SCO3285, putative large glycine/alanine rich protein in Streptomyces coelicolor

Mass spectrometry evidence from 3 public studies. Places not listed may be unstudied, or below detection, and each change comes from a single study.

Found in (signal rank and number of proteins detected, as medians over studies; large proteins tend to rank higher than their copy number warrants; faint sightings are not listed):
* cultured cells | #360 of 1800 (3 studies, 150 to 420)

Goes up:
* M1152 vs M145 at 33 h after inoculation — mycelium of Streptomyces coelicolor M1152 from batch fermentations vs mycelium of Streptomyces coelicolor M145 from batch fermentations — 2.4× (n=3)

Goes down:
* 65 h vs 33 h after inoculation (after vs before phosphate depletion) — mycelium of Streptomyces coelicolor M1152 from batch fermentations — 2.3× (n=3)